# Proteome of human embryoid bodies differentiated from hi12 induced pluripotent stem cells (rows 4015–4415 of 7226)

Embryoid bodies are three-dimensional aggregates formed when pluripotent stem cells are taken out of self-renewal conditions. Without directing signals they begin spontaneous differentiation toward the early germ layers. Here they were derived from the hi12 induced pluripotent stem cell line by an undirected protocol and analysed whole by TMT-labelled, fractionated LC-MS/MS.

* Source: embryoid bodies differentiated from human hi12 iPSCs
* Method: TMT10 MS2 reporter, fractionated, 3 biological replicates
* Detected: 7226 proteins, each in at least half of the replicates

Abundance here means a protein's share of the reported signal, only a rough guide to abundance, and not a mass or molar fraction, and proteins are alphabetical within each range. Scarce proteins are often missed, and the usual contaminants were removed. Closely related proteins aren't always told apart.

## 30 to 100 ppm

| Symbol | Protein |
| --- | --- |
| ABCC5 | ATP-binding cassette sub-family C member 5 |
| ABHD10 | Palmitoyl-protein thioesterase ABHD10, mitochondrial |
| ABL1 | Tyrosine-protein kinase ABL1 |
| ABRAXAS2 | BRISC complex subunit Abraxas 2 |
| ACAA1 | 3-ketoacyl-CoA thiolase, peroxisomal |
| ACBD5 | Acyl-CoA-binding domain-containing protein 5 |
| ACOT1/ACOT2 | Acyl-coenzyme A thioesterase 1 |
| ACSF3 | Malonate--CoA ligase ACSF3, mitochondrial |
| ACSL1 | Long-chain-fatty-acid--CoA ligase 1 |
| ACSS2 | Acetyl-coenzyme A synthetase, cytoplasmic |
| ADGRA2 | Adhesion G protein-coupled receptor A2 |
| AGPAT1 | 1-acyl-sn-glycerol-3-phosphate acyltransferase alpha |
| ALDH5A1 | Succinate-semialdehyde dehydrogenase, mitochondrial |
| ALS2 | Alsin |
| AMFR | E3 ubiquitin-protein ligase AMFR |
| ANKZF1 | tRNA endonuclease ANKZF1 |
| AP3S1 | AP-3 complex subunit sigma-1 |
| APAF1 | Apoptotic protease-activating factor 1 |
| APOO | MICOS complex subunit MIC26 |
| ARAF | Serine/threonine-protein kinase A-Raf |
| ARFIP2 | Arfaptin-2 |
| ARFRP1 | ADP-ribosylation factor-related protein 1 |
| ARHGAP10 | Rho GTPase-activating protein 10 |
| ARHGEF16 | Rho guanine nucleotide exchange factor 16 |
| ARL2 | ADP-ribosylation factor-like protein 2 |
| ARMC10 | Armadillo repeat-containing protein 10 |
| ARMC9 | LisH domain-containing protein ARMC9 |
| ARSB | Arylsulfatase B |
| ASF1A | Histone chaperone ASF1A |
| ATL1 | Atlastin-1 |
| ATP11C | Phospholipid-transporting ATPase IG |
| ATP5MK | ATP synthase F(0) complex subunit k, mitochondrial |
| AUP1 | Lipid droplet-regulating VLDL assembly factor AUP1 |
| AURKA | Aurora kinase A |
| B4GALT4 | Beta-1,4-galactosyltransferase 4 |
| BCKDHA | 2-oxoisovalerate dehydrogenase subunit alpha, mitochondrial |
| BCKDHB | 2-oxoisovalerate dehydrogenase subunit beta, mitochondrial |
| BCL10 | B-cell lymphoma/leukemia 10 |
| BCL9L | B-cell CLL/lymphoma 9-like protein |
| BCS1L | Mitochondrial chaperone BCS1 |
| BIN3 | Bridging integrator 3 |
| BIRC5 | Baculoviral IAP repeat-containing protein 5 |
| BMI1 | Polycomb complex protein BMI-1 |
| BPHL | Serine hydrolase BPHL |
| BRCC3 | Lys-63-specific deubiquitinase BRCC36 |
| BUD23 | 18S rRNA (guanine-N(7))-methyltransferase |
| C17orf75 | Protein Njmu-R1 |
| C5orf24 | UPF0461 protein C5orf24 |
| CABIN1 | Calcineurin-binding protein cabin-1 |
| CALM3/CALM2/CALM1 | Calmodulin-3 |
| CAMSAP3 | Calmodulin-regulated spectrin-associated protein 3 |
| CCDC102A | Coiled-coil domain-containing protein 102A |
| CCDC117 | Coiled-coil domain-containing protein 117 |
| CCDC167 | Coiled-coil domain-containing protein 167 |
| CDC42EP1 | Cdc42 effector protein 1 |
| CDCA3 | Cell division cycle-associated protein 3 |
| CDH11 | Cadherin-11 |
| CDIPT | CDP-diacylglycerol--inositol 3-phosphatidyltransferase |
| CDK2 | Cyclin-dependent kinase 2 |
| CENPK | Centromere protein K |
| CENPS | Centromere protein S |
| CEP192 | Centrosomal protein of 192 kDa |
| CEP43 | Centrosomal protein 43 |
| CES1 | Liver carboxylesterase 1 |
| CFAP20 | Cilia- and flagella-associated protein 20 |
| CFAP36 | Cilia- and flagella-associated protein 36 |
| CHD3 | Chromodomain-helicase-DNA-binding protein 3 |
| CHTF18 | Chromosome transmission fidelity protein 18 homolog |
| CKAP2L | Cytoskeleton-associated protein 2-like |
| CKS2 | Cyclin-dependent kinases regulatory subunit 2 |
| CLCC1 | Chloride channel CLIC-like protein 1 |
| CLGN | Calmegin |
| CLPP | ATP-dependent Clp protease proteolytic subunit, mitochondrial |
| CNOT4 | CCR4-NOT transcription complex subunit 4 |
| CNOT7 | CCR4-NOT transcription complex subunit 7 |
| CNOT8 | CCR4-NOT transcription complex subunit 8 |
| CNTNAP1 | Contactin-associated protein 1 |
| COQ7 | NADPH-dependent 3-demethoxyubiquinone 3-hydroxylase, mitochondrial |
| CORO1A | Coronin-1A |
| CWF19L1 | CWF19-like protein 1 |
| CYB5B | Cytochrome b5 type B |
| CYCS | Cytochrome c |
| DCK | Deoxycytidine kinase |
| DCN | Decorin |
| DCTD | Deoxycytidylate deaminase |
| DDT/DDTL | D-dopachrome decarboxylase |
| DENND4C | DENN domain-containing protein 4C |
| DGKA | Diacylglycerol kinase alpha |
| DGUOK | Deoxyguanosine kinase, mitochondrial |
| DOCK4 | Dedicator of cytokinesis protein 4 |
| DOCK6 | Dedicator of cytokinesis protein 6 |
| DPAGT1 | UDP-N-acetylglucosamine--dolichyl-phosphate N-acetylglucosaminephosphotransferase |
| DPY30 | Protein dpy-30 homolog |
| DSCC1 | Sister chromatid cohesion protein DCC1 |
| DYNLL1 | Dynein light chain 1, cytoplasmic |
| DZIP3 | E3 ubiquitin-protein ligase DZIP3 |
| E2F4 | Transcription factor E2F4 |
| EAPP | E2F-associated phosphoprotein |
| ELP4 | Elongator complex protein 4 |
| EPS8L2 | Epidermal growth factor receptor kinase substrate 8-like protein 2 |
| ERGIC1 | Endoplasmic reticulum-Golgi intermediate compartment protein 1 |
| ESRP1 | Epithelial splicing regulatory protein 1 |
| ESS2 | Splicing factor ESS-2 homolog |
| ETV6 | Transcription factor ETV6 |
| EXOSC5 | Exosome complex component RRP46 |
| FAM133B | Protein FAM133B |
| FAM171A2 | Protein FAM171A2 |
| FAM234A | Protein FAM234A |
| FBRSL1 | Fibrosin-1-like protein |
| FBXL20 | F-box/LRR-repeat protein 20 |
| FBXO2 | F-box only protein 2 |
| FIGNL1 | Fidgetin-like protein 1 |
| FKBP14 | Peptidyl-prolyl cis-trans isomerase FKBP14 |
| FOXO1 | Forkhead box protein O1 |
| FPGS | Folylpolyglutamate synthase, mitochondrial |
| FRA10AC1 | Protein FRA10AC1 |
| GABARAPL2 | Gamma-aminobutyric acid receptor-associated protein-like 2 |
| GALNS | N-acetylgalactosamine-6-sulfatase |
| GAR1 | H/ACA ribonucleoprotein complex subunit 1 |
| GBE1 | 1,4-alpha-glucan-branching enzyme |
| GCOM1 | DNA-directed RNA polymerase II subunit GRINL1A |
| GCSH | Glycine cleavage system H protein, mitochondrial |
| GDAP2 | Ganglioside-induced differentiation-associated protein 2 |
| GFER | FAD-linked sulfhydryl oxidase ALR |
| GINS2 | DNA replication complex GINS protein PSF2 |
| GIT2 | ARF GTPase-activating protein GIT2 |
| GLE1 | mRNA export factor GLE1 |
| GMPPB | Mannose-1-phosphate guanylyltransferase catalytic subunit beta |
| GNB1L | Guanine nucleotide-binding protein subunit beta-like protein 1 |
| GNG12 | Guanine nucleotide-binding protein G(I)/G(S)/G(O) subunit gamma-12 |
| GOLGA7 | Golgin subfamily A member 7 |
| GPN1 | GPN-loop GTPase 1 |
| GPSM1 | G-protein-signaling modulator 1 |
| GRK2 | Beta-adrenergic receptor kinase 1 |
| GTF2A2 | Transcription initiation factor IIA subunit 2 |
| HAPLN1 | Hyaluronan and proteoglycan link protein 1 |
| HAUS4 | HAUS augmin-like complex subunit 4 |
| HAUS5 | HAUS augmin-like complex subunit 5 |
| HEATR5B | HEAT repeat-containing protein 5B |
| HEBP2 | Heme-binding protein 2 |
| HECTD3 | E3 ubiquitin-protein ligase HECTD3 |
| HJURP | Holliday junction recognition protein |
| HMGN5 | High mobility group nucleosome-binding domain-containing protein 5 |
| HMGXB4 | HMG domain-containing protein 4 |
| HMOX1 | Heme oxygenase 1 |
| HS1BP3 | HCLS1-binding protein 3 |
| HSF1 | Heat shock factor protein 1 |
| HSPA4L | Heat shock 70 kDa protein 4L |
| HTATIP2 | Protein HTATIP2 |
| HYPK | Huntingtin-interacting protein K |
| IAH1 | Isoamyl acetate-hydrolyzing esterase 1 homolog |
| IGFBP7 | Insulin-like growth factor-binding protein 7 |
| IMP4 | U3 small nucleolar ribonucleoprotein protein IMP4 |
| IMPDH1 | Inosine-5'-monophosphate dehydrogenase 1 |
| INPP5A | Inositol polyphosphate-5-phosphatase A |
| INSR | Insulin receptor |
| INTS10 | Integrator complex subunit 10 |
| INTS2 | Integrator complex subunit 2 |
| INTS7 | Integrator complex subunit 7 |
| IQSEC1 | IQ motif and SEC7 domain-containing protein 1 |
| IRS2 | Insulin receptor substrate 2 |
| ISCA2 | Iron-sulfur cluster assembly 2 homolog, mitochondrial |
| ITGA1 | Integrin alpha-1 |
| JAK1 | Tyrosine-protein kinase JAK1 |
| JUND | Transcription factor JunD |
| KANSL3 | KAT8 regulatory NSL complex subunit 3 |
| KATNB1 | Katanin p80 WD40 repeat-containing subunit B1 |
| KCTD12 | BTB/POZ domain-containing protein KCTD12 |
| KCTD3 | BTB/POZ domain-containing protein KCTD3 |
| KCTD9 | BTB/POZ domain-containing protein KCTD9 |
| KDM5A | Lysine-specific demethylase 5A |
| KLF16 | Krueppel-like factor 16 |
| LANCL2 | LanC-like protein 2 |
| LMF2 | Lipase maturation factor 2 |
| LRIG1 | Leucine-rich repeats and immunoglobulin-like domains protein 1 |
| LRP6 | Low-density lipoprotein receptor-related protein 6 |
| LTBP1 | Latent-transforming growth factor beta-binding protein 1 |
| MACO1 | Macoilin |
| MAN1B1 | Endoplasmic reticulum mannosyl-oligosaccharide 1,2-alpha-mannosidase |
| MAP3K20 | Mitogen-activated protein kinase kinase kinase 20 |
| MAPK8IP3 | C-Jun-amino-terminal kinase-interacting protein 3 |
| MARS2 | Methionine--tRNA ligase, mitochondrial |
| MAX | Protein max |
| MCRIP1 | Mapk-regulated corepressor-interacting protein 1 |
| MCUR1 | Mitochondrial calcium uniporter regulator 1 |
| MED11 | Mediator of RNA polymerase II transcription subunit 11 |
| MED14 | Mediator of RNA polymerase II transcription subunit 14 |
| MED20 | Mediator of RNA polymerase II transcription subunit 20 |
| MED25 | Mediator of RNA polymerase II transcription subunit 25 |
| MED29 | Mediator of RNA polymerase II transcription subunit 29 |
| MED8 | Mediator of RNA polymerase II transcription subunit 8 |
| MELK | Maternal embryonic leucine zipper kinase |
| METTL1 | tRNA (guanine-N(7)-)-methyltransferase |
| MICAL3 | [F-actin]-monooxygenase MICAL3 |
| MIS12 | Protein MIS12 homolog |
| MLF2 | Myeloid leukemia factor 2 |
| MMP15 | Matrix metalloproteinase-15 |
| MNAT1 | CDK-activating kinase assembly factor MAT1 |
| MOCS3 | Adenylyltransferase and sulfurtransferase MOCS3 |
| MPP2 | MAGUK p55 subfamily member 2 |
| MRPL15 | Large ribosomal subunit protein uL15m |
| MRPL28 | Large ribosomal subunit protein bL28m |
| MRPS12 | Small ribosomal subunit protein uS12m |
| MRPS21 | Small ribosomal subunit protein bS21m |
| MRPS25 | Small ribosomal subunit protein mS25 |
| MRPS28 | Small ribosomal subunit protein bS1m |
| MRPS30 | Large ribosomal subunit protein mL65 |
| MRRF | Ribosome-recycling factor, mitochondrial |
| MSRB2 | Methionine-R-sulfoxide reductase B2, mitochondrial |
| MSTO1 | Protein misato homolog 1 |
| MTFP1 | Mitochondrial fission process protein 1 |
| MTHFR | Methylenetetrahydrofolate reductase (NADPH) |
| MYCBP | c-Myc-binding protein |
| MYO19 | Unconventional myosin-XIX |
| NAGLU | Alpha-N-acetylglucosaminidase |
| NCOA2 | Nuclear receptor coactivator 2 |
| NCOA4 | Nuclear receptor coactivator 4 |
| NDC1 | Nucleoporin NDC1 |
| NDUFA6 | NADH dehydrogenase [ubiquinone] 1 alpha subcomplex subunit 6 |
| NDUFAF1 | Complex I intermediate-associated protein 30, mitochondrial |
| NDUFAF2 | NADH dehydrogenase [ubiquinone] 1 alpha subcomplex assembly factor 2 |
| NDUFB4 | NADH dehydrogenase [ubiquinone] 1 beta subcomplex subunit 4 |
| NDUFB7 | NADH dehydrogenase [ubiquinone] 1 beta subcomplex subunit 7 |
| NDUFC2 | NADH dehydrogenase [ubiquinone] 1 subunit C2 |
| NEFL | Neurofilament light polypeptide |
| NEK1 | Serine/threonine-protein kinase Nek1 |
| NFAT5 | Nuclear factor of activated T-cells 5 |
| NFS1 | Cysteine desulfurase |
| NID1 | Nidogen-1 |
| NISCH | Nischarin |
| NKIRAS2 | NF-kappa-B inhibitor-interacting Ras-like protein 2 |
| NME7 | Nucleoside diphosphate kinase homolog 7 |
| NMRAL1 | NmrA-like family domain-containing protein 1 |
| NOVA2 | RNA-binding protein Nova-2 |
| NR2F2/NR2F1 | COUP transcription factor 2 |
| NRBF2 | Nuclear receptor-binding factor 2 |
| NUB1 | NEDD8 ultimate buster 1 |
| NUDCD2 | NudC domain-containing protein 2 |
| NUDT1 | Oxidized purine nucleoside triphosphate hydrolase |
| OSBPL10 | Oxysterol-binding protein-related protein 10 |
| OSBPL11 | Oxysterol-binding protein-related protein 11 |
| OSTF1 | Osteoclast-stimulating factor 1 |
| PACS1 | Phosphofurin acidic cluster sorting protein 1 |
| PAM | Peptidyl-glycine alpha-amidating monooxygenase |
| PAN3 | PAN2-PAN3 deadenylation complex subunit PAN3 |
| PANK1 | Pantothenate kinase 1 |
| PAX3 | Paired box protein Pax-3 |
| PBX1/PBX3 | Pre-B-cell leukemia transcription factor 1 |
| PCDH1 | Protocadherin-1 |
| PCGF2 | Polycomb group RING finger protein 2 |
| PCIF1 | mRNA (2'-O-methyladenosine-N(6)-)-methyltransferase |
| PDF | Peptide deformylase, mitochondrial |
| PEX1 | Peroxisomal ATPase PEX1 |
| PHACTR2 | Phosphatase and actin regulator 2 |
| PIKFYVE | 1-phosphatidylinositol 3-phosphate 5-kinase |
| PKD2 | Polycystin-2 |
| PLEKHA7 | Pleckstrin homology domain-containing family A member 7 |
| PLEKHG3 | Pleckstrin homology domain-containing family G member 3 |
| POLR2D | DNA-directed RNA polymerase II subunit RPB4 |
| POLR3G | DNA-directed RNA polymerase III subunit RPC7 |
| PPM1F | Protein phosphatase 1F |
| PPP1R2/PPP1R2B | Protein phosphatase inhibitor 2 |
| PPP2R3A | Serine/threonine-protein phosphatase 2A regulatory subunit B'' subunit alpha |
| PRKCB | Protein kinase C beta type |
| PRKG1 | cGMP-dependent protein kinase 1 |
| PRPSAP1 | Phosphoribosyl pyrophosphate synthase-associated protein 1 |
| PSMG2 | Proteasome assembly chaperone 2 |
| PTPN6 | Tyrosine-protein phosphatase non-receptor type 6 |
| PTPRG | Receptor-type tyrosine-protein phosphatase gamma |
| PUS10 | tRNA pseudouridine synthase Pus10 |
| PWWP2A | PWWP domain-containing protein 2A |
| PYCR2 | Pyrroline-5-carboxylate reductase 2 |
| PYCR3 | Pyrroline-5-carboxylate reductase 3 |
| QDPR | Dihydropteridine reductase |
| RAB12 | Ras-related protein Rab-12 |
| RAB24 | Ras-related protein Rab-24 |
| RAB9A | Ras-related protein Rab-9A |
| RALGAPA1 | Ral GTPase-activating protein subunit alpha-1 |
| RALGAPB | Ral GTPase-activating protein subunit beta |
| RALGPS2 | Ras-specific guanine nucleotide-releasing factor RalGPS2 |
| RAPGEF6 | Rap guanine nucleotide exchange factor 6 |
| RBCK1 | RanBP-type and C3HC4-type zinc finger-containing protein 1 |
| RBFOX2 | RNA binding protein fox-1 homolog |
| RBM15B | Putative RNA-binding protein 15B |
| RCL1 | RNA 3'-terminal phosphate cyclase-like protein |
| REL | Proto-oncogene c-Rel |
| RHOT2 | Mitochondrial Rho GTPase 2 |
| RIPK2 | Receptor-interacting serine/threonine-protein kinase 2 |
| RNF114 | E3 ubiquitin-protein ligase RNF114 |
| RNF5 | E3 ubiquitin-protein ligase RNF5 |
| RPA3 | Replication protein A 14 kDa subunit |
| RPAIN | RPA-interacting protein |
| RPL36AL | Ribosomal protein eL42-like |
| RPS6KA4 | Ribosomal protein S6 kinase alpha-4 |
| RRP7A/RRP7BP | Ribosomal RNA-processing protein 7 homolog A |
| RRP8 | Ribosomal RNA-processing protein 8 |
| RSL24D1 | Probable ribosome biogenesis protein RLP24 |
| SAMD4B | Protein Smaug homolog 2 |
| SASS6 | Spindle assembly abnormal protein 6 homolog |
| SCAMP1 | Secretory carrier-associated membrane protein 1 |
| SCAMP2 | Secretory carrier-associated membrane protein 2 |
| SDCBP | Syntenin-1 |
| SDF2 | Stromal cell-derived factor 2 |
| SEC24B | Protein transport protein Sec24B |
| SEMA5A | Semaphorin-5A |
| SETD1A | Histone-lysine N-methyltransferase SETD1A |
| SGSH | N-sulphoglucosamine sulphohydrolase |
| SH3BP5L | SH3 domain-binding protein 5-like |
| SIPA1L3 | Signal-induced proliferation-associated 1-like protein 3 |
| SIVA1 | Apoptosis regulatory protein Siva |
| SKA1 | SKA complex subunit 1 |
| SLC11A2 | Natural resistance-associated macrophage protein 2 |
| SLC25A4 | ADP/ATP translocase 1 |
| SLC35B2 | Adenosine 3'-phospho 5'-phosphosulfate transporter 1 |
| SLC39A7 | Zinc transporter SLC39A7 |
| SLC7A1 | High affinity cationic amino acid transporter 1 |
| SMCR8 | Guanine nucleotide exchange protein SMCR8 |
| SMPDL3B | Acid sphingomyelinase-like phosphodiesterase 3b |
| SMYD4 | Protein-lysine N-methyltransferase SMYD4 |
| SNRPD1 | Small nuclear ribonucleoprotein Sm D1 |
| SNTB1 | Beta-1-syntrophin |
| SNX30 | Sorting nexin-30 |
| SNX7 | Sorting nexin-7 |
| SORBS3 | Vinexin |
| SOX3 | Transcription factor SOX-3 |
| SPINDOC | Spindlin interactor and repressor of chromatin-binding protein |
| SPINT2 | Kunitz-type protease inhibitor 2 |
| SQSTM1 | Sequestosome-1 |
| SRP19 | Signal recognition particle 19 kDa protein |
| SRR | Serine racemase |
| STAT2 | Signal transducer and activator of transcription 2 |
| STBD1 | Starch-binding domain-containing protein 1 |
| STK38 | Serine/threonine-protein kinase 38 |
| STX6 | Syntaxin-6 |
| SUDS3 | Sin3 histone deacetylase corepressor complex component SDS3 |
| SUN2 | SUN domain-containing protein 2 |
| SUOX | Sulfite oxidase, mitochondrial |
| SUPV3L1 | ATP-dependent RNA helicase SUPV3L1, mitochondrial |
| SUV39H2 | Histone-lysine N-methyltransferase SUV39H2 |
| TACC2 | Transforming acidic coiled-coil-containing protein 2 |
| TAF1C | TATA box-binding protein-associated factor RNA polymerase I subunit C |
| TAF5L | TAF5-like RNA polymerase II p300/CBP-associated factor-associated factor 65 kDa subunit 5L |
| TAOK2 | Serine/threonine-protein kinase TAO2 |
| TBC1D10B | TBC1 domain family member 10B |
| TCEAL3/TCEAL6 | Transcription elongation factor A protein-like 3 |
| TEX2 | Testis-expressed protein 2 |
| TGFB1 | Transforming growth factor beta-1 proprotein |
| TGS1 | Trimethylguanosine synthase |
| THBS2 | Thrombospondin-2 |
| TIMM10 | Mitochondrial import inner membrane translocase subunit Tim10 |
| TLK2 | Serine/threonine-protein kinase tousled-like 2 |
| TMCO3 | Transmembrane and coiled-coil domain-containing protein 3 |
| TMEM106B | Transmembrane protein 106B |
| TMEM30A | Cell cycle control protein 50A |
| TMEM41A | Transmembrane protein 41A |
| TMSB10 | Thymosin beta-10 |
| TMX3 | Protein disulfide-isomerase TMX3 |
| TOMM22 | Mitochondrial import receptor subunit TOM22 homolog |
| TOP3B | DNA topoisomerase 3-beta-1 |
| TRABD | TraB domain-containing protein |
| TRAPPC12 | Trafficking protein particle complex subunit 12 |
| TRIM32 | E3 ubiquitin-protein ligase TRIM32 |
| TRIM59 | Tripartite motif-containing protein 59 |
| TRMT2A | tRNA (uracil-5-)-methyltransferase homolog A |
| TRPT1 | tRNA 2'-phosphotransferase 1 |
| TRUB1 | Pseudouridylate synthase TRUB1 |
| TSPYL1 | Testis-specific Y-encoded-like protein 1 |
| TTC5 | Tetratricopeptide repeat protein 5 |
| TTC9C | Tetratricopeptide repeat protein 9C |
| TUT1 | Speckle targeted PIP5K1A-regulated poly(A) polymerase |
| TUT7 | Terminal uridylyltransferase 7 |
| UBAC2 | Ubiquitin-associated domain-containing protein 2 |
| UBAP1 | Ubiquitin-associated protein 1 |
| UBE2G2 | Ubiquitin-conjugating enzyme E2 G2 |
| UBE2Q1 | Ubiquitin-conjugating enzyme E2 Q1 |
| UBE2S | Ubiquitin-conjugating enzyme E2 S |
| UBXN2A | UBX domain-containing protein 2A |
| UCKL1 | Uridine-cytidine kinase-like 1 |
| UPF3A | Regulator of nonsense transcripts 3A |
| URGCP | Up-regulator of cell proliferation |
| USP19 | Ubiquitin carboxyl-terminal hydrolase |
| UTY | Histone demethylase UTY |
| VKORC1L1 | vitamin-K-epoxide reductase (warfarin-sensitive) |
| VPS25 | Vacuolar protein-sorting-associated protein 25 |
| VPS8 | Vacuolar protein sorting-associated protein 8 homolog |
| WAC | WW domain-containing adapter protein with coiled-coil |
| WARS2 | Tryptophan--tRNA ligase, mitochondrial |
| WBP2 | WW domain-binding protein 2 |
| WDFY3 | WD repeat and FYVE domain-containing protein 3 |
| WDR37 | WD repeat-containing protein 37 |
| WDR41 | WD repeat-containing protein 41 |
| WDR55 | WD repeat-containing protein 55 |
| WNT2B | Protein Wnt-2b |
| WWC2 | Protein WWC2 |
| YTHDF1 | YTH domain-containing family protein 1 |
| ZBED5 | Zinc finger BED domain-containing protein 5 |
| ZFHX3 | Zinc finger homeobox protein 3 |
| ZFTRAF1 | Zinc finger TRAF-type-containing protein 1 |
| ZFYVE1 | Zinc finger FYVE domain-containing protein 1 |
| ZNF503 | Zinc finger protein 503 |
| ZNFX1 | NFX1-type zinc finger-containing protein 1 |